## Membrane lipid species of the minimal cell JCVI-syn3B grown at 37 °C

JCVI-syn3B is a synthetic minimal bacterium derived from Mycoplasma mycoides, whose genome was cut down to little more than the genes needed for growth. Like its parent it has no cell wall. It relies on the serum-supplemented medium for fatty acids, cholesterol and intact lipids such as sphingomyelin and phosphatidylcholine, while making phosphatidylglycerol and cardiolipin itself. Cells were grown at 37 °C in a continuous-culture bioreactor, washed, and their lipids were extracted for shotgun mass spectrometry.

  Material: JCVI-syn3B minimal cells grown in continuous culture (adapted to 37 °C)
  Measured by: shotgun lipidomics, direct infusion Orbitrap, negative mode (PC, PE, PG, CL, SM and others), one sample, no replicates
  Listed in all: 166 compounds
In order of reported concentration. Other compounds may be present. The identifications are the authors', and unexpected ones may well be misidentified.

  SM 42:2;O2
  SM 34:1;O2
  CL 68:2
  SM 40:1;O2
  SM 40:2;O2
  CL 66:2
  SM 42:1;O2
  CL 68:3
  CL 66:1
  SM 34:2;O2
  SM 36:1;O2
  PC 16:0_18:1
  PG 16:0_18:1
  SM 38:1;O2
  CL 66:3
  PG 16:0_18:0
  LPC 18:0
  SM 36:2;O2
  PG 16:0_16:0
  CL 70:3
  CL 64:1
  CL 70:4
  CL 68:4
  LPC 16:0
  CL 64:2
  CL 70:2
  PC 18:0_18:1
  LPA 20:0
  SM 32:1;O2
  CL 70:5
  LPC 18:1
  LPA 18:0
  PA 17:1_18:0
  CL 72:6
  PG 16:0_16:1
  CL 62:1
  SM 38:2;O2
  CL 70:6
  SM 34:0;O2
  CL 72:7
  CL 60:1
  PA 18:0_18:0
  CL 62:2
  PG 14:0_16:0
  PC 18:0_20:4
  LPG 22:2
  PC 16:0_22:6
  PC 16:0_22:5
  CL 66:4
  PG 16:0_18:2
  CL 64:3
  LPA 18:1
  PC 16:0_16:0
  PC 18:0_20:3
  PC 18:1_18:1
  PC 16:0_20:4
  PC 18:0_22:6
  PC 18:0_22:5
  PC 16:0_18:0
  SM 42:2;O3
  SM 38:0;O2
  SM 44:2;O2
  PC 16:0_16:1
  LPG 18:2
  PG 14:0_18:1
  PG 16:0_17:0
  PE 17:0_18:2
  SM 40:0;O2
  CL 58:1
  PG 14:0_18:0
  PC 17:0_18:1
  PG 18:0_18:1
  SM 42:1;O3
  PC 18:1_22:5
  PC 16:0_18:2
  PG 16:0_17:1
  PG 15:0_16:0
  PG 16:1_18:0
  PG 16:1_18:1
  PC 18:0_18:2
  PC 16:1_18:1
  PC 15:0_18:1
  PG 16:0_20:3
  LPC 22:6
  LPC 22:5
  PC 16:0_17:1
  PC 18:1_20:3
  SM 34:1;O4
  PC 18:1_20:4
  LPG 18:1
  LPC 20:3
  PG 12:0_16:0
  SM 34:2;O3
  PC 14:0_16:0
  PG 15:0_18:1
  PC 17:1_18:1
  SM 40:1;O3
  PC O-16:0/16:0
  PC 14:0_18:1
  LPC 20:4
  LPG 18:3
  PG 16:0_20:4
  PG 15:0_18:0
  PG 17:0_18:1
  SM 40:2;O3
  PG 18:0_18:0
  PG 18:1_18:1
  PG 16:0_22:5
  HexCer 42:2;O2
  PC O-16:1/16:0
  LPE 18:0
  PC 17:1_18:0
  PG 17:1_18:0
  PE 16:0_18:0
  PG 17:0_18:0
  PC O-16:1/18:1
  PG 16:0_20:1
  PG 18:0_18:2
  PG 16:0_16:2
  PC 16:1_18:0
  PC O-16:0/18:1
  SM 32:0;O2
  PC 18:0_20:5
  PG 14:0_16:1
  PG 12:0_16:1
  PG 15:0_17:0
  PC 16:0_20:2
  PC 16:0_19:1
  PG 15:0_16:1
  PG 14:0_14:0
  PC 16:0_20:1
  PG 14:1_16:0
  PG 18:1_18:2
  PC 17:0_20:3
  PG 14:0_17:0
  PG 16:0_20:2
  PC O-18:1/16:0
  PG 16:1_17:0
  PC 14:0_18:0
  PG 12:0_18:0
  PG 16:0_20:0
  PC 17:0_18:2
  PG 16:0_18:3
  PC 18:1_20:2
  PC O-18:0/14:0
  PG 14:0_17:1
  PG 16:1_16:1
  PG 14:0_18:2
  PG 15:0_15:0
  PC O-18:2/16:0
  PC O-17:0/17:1
  PC 15:0_17:0
  PC O-17:0/15:0
  PG 12:0_18:1
  PC 16:1_17:0
  PG 16:1_18:2
  PG 15:0_17:1
  PG 16:1_20:3
  PC O-16:0/16:1
  PG 14:0_20:3
  PC O-16:0/18:2
  PC O-16:1/18:0
  PC O-18:0/16:1
  PG 18:2_18:2
  PC O-18:1/16:1
  PC O-17:1/17:0

Sphingomyelins dominate the top of the list, led by SM 42:2;O2 and SM 34:1;O2, with cardiolipins such as CL 68:2 close behind.